# Primary metabolites in serum of postmenopausal women before a flaxseed dietary intervention

Serum was collected from postmenopausal women before they began six weeks of eating flaxseed, and small polar metabolites were measured by gas chromatography–mass spectrometry after chemical derivatization. Flaxseed is rich in fibre, the omega-3 fatty acid alpha-linolenic acid and lignans, which gut bacteria convert into compounds that enter the circulation. This baseline profile is the reference point for the same women after the intervention.

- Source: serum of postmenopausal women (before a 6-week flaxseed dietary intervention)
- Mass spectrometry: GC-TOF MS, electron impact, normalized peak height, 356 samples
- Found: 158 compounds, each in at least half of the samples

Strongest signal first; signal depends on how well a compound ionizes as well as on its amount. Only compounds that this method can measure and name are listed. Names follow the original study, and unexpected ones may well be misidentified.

Urea; Glucose; Alanine; Valine; Cholesterol; Lactic acid; Leucine; Glutamine; Pyroglutamic acid; Proline; Isoleucine; Tryptophan; Tyrosine; Serine; 1,5-Anhydroglucitol; Lysine; Glycerol; Ornithine; Phosphate; 2-Hydroxybutyric acid; Palmitic acid; Uric acid; Citric acid.
Threonine; 2-Aminobutyric acid; Phenylalanine; Creatine; myo-Inositol; Cystine; 3-Hydroxybutyric acid; Histidine; Glycine; Ethanolamine; 2-Ketoisocaproic acid; Pyruvic acid; Methionine; alpha-Tocopherol; Glutamic acid; Citrulline; Lauric acid; Cysteine; Glyceric acid; p-Cresol; Ribose; Threonic acid; Aspartic acid.
trans-4-Hydroxyproline; Linoleic acid; Phenol; Arabitol; Hypoxanthine; Aminomalonic acid; Sucrose; Mannitol; Glycolic acid; Benzoic acid; Fructose; 2-Oxobutanoic acid; Heptadecanoic acid; 3-Deoxytetronic acid; Arachidonic acid; 6-Deoxyglucose; Asparagine: seen in 355 of 356; Pseudouridine; Pyrophosphate; Psicose; Indole-3-acetic acid: seen in 355 of 356; Myristic acid: seen in 355 of 356; Fumaric acid: seen in 355 of 356.
Glucose 1-phosphate: seen in 355 of 356; gamma-Tocopherol; Isothreonic acid: seen in 355 of 356; Arachidic acid; Methionine sulfoxide; Succinic acid: seen in 355 of 356; Indole-3-propionic acid: seen in 355 of 356; Parabanic acid; Glucuronic acid: seen in 355 of 356; Capric acid: seen in 355 of 356; Palmitoleic acid: seen in 355 of 356; Threitol: seen in 355 of 356; Serotonin: seen in 355 of 356; beta-Alanine: seen in 355 of 356; Inosine: seen in 355 of 356; Adipic acid: seen in 355 of 356; 2-Oxoglutaric acid: seen in 355 of 356; 2-Deoxyerythritol: seen in 355 of 356; Hippuric acid: seen in 355 of 356; Malic acid: seen in 355 of 356; Xylulose: seen in 355 of 356; Maltose: seen in 355 of 356; Xylitol: seen in 355 of 356.
Levoglucosan: seen in 355 of 356; 15-Methylhexadecanoic acid; Glycerol 3-phosphate: seen in 355 of 356; 2-Deoxytetronic acid: seen in 355 of 356; Dihydro-3-coumaric acid: seen in 355 of 356; Quinic acid: seen in 355 of 356; Pipecolic acid: seen in 355 of 356; Galactonic acid: seen in 355 of 356; Glycerol 3-galactoside: seen in 355 of 356; Phosphoethanolamine: seen in 355 of 356; Xanthine: seen in 355 of 356; Inositol 4-phosphate: seen in 355 of 356; Cysteinylglycine: seen in 355 of 356; Ribonic acid: seen in 355 of 356; Fucose: seen in 355 of 356; Docosahexaenoic acid: seen in 355 of 356; Kynurenine: seen in 355 of 356; 2,3-Dihydroxybutanoic acid: seen in 355 of 356; 3-Cyanoalanine: seen in 355 of 356; 2,5-Dihydroxypyrazine: seen in 355 of 356; Lactulose: seen in 355 of 356; Octadecanol: seen in 355 of 356; Indoxyl sulfate: seen in 355 of 356.
UDP-glucuronic acid: seen in 355 of 356; 4-Hydroxyphenylacetic acid: seen in 355 of 356; 3,6-Anhydrogalactose: seen in 355 of 356; Salicylic acid: seen in 355 of 356; Xylose: seen in 355 of 356; beta-Sitosterol: seen in 355 of 356; 1-Hexadecanol: seen in 355 of 356; 3-(4-Hydroxyphenyl)propionic acid: seen in 355 of 356; 4-Hydroxybenzoic acid: seen in 355 of 356; Aconitic acid: seen in 355 of 356; Hydroquinone: seen in 355 of 356; Piperidone: seen in 349 of 356; 2-Hydroxyglutaric acid: seen in 355 of 356; N-Acetylmannosamine: seen in 355 of 356; Tagatose: seen in 355 of 356; Uridine: seen in 355 of 356; N-Acetylhexosamine: seen in 355 of 356; Azelaic acid: seen in 355 of 356; Uracil: seen in 355 of 356; MG 16:0: seen in 355 of 356; Enolpyruvate: seen in 355 of 356; Erythrose: seen in 355 of 356; Glucaric acid: seen in 355 of 356.
beta-Tocopherol: seen in 355 of 356; 3-(3-Hydroxyphenyl)-3-hydroxypropionic acid: seen in 355 of 356; 2,8-Dihydroxyquinoline: seen in 355 of 356; Phenylethylamine: seen in 355 of 356; Hexacosanoic acid: seen in 355 of 356; Naproxen: seen in 355 of 356; Erythrono-1,4-lactone: seen in 355 of 356; delta-Tocopherol: seen in 355 of 356; Deoxycholic acid: seen in 355 of 356; Catechol: seen in 355 of 356; Glutaric acid: seen in 355 of 356; Guanidinosuccinic acid: seen in 355 of 356; Thymine: seen in 355 of 356; MG 18:0: seen in 355 of 356; 3-Aminoisobutyric acid: seen in 355 of 356; p-Tolyl glucuronide: seen in 355 of 356; Allantoic acid: seen in 355 of 356; Gondoic acid: seen in 355 of 356; Guanosine: seen in 355 of 356; Tartaric acid: seen in 355 of 356.

Urea, glucose, alanine, branched-chain amino acids, cholesterol and lactate lead the list, as expected for circulating blood. Further down are compounds from gut bacteria or the diet, such as p-cresol, indole-3-propionic acid, hippuric acid and indoxyl sulfate, alongside 1,5-anhydroglucitol, a marker of recent blood glucose control. Peak heights also depend on how well each compound derivatizes and ionizes, so ranks between different compounds are only a rough guide to their relative amounts.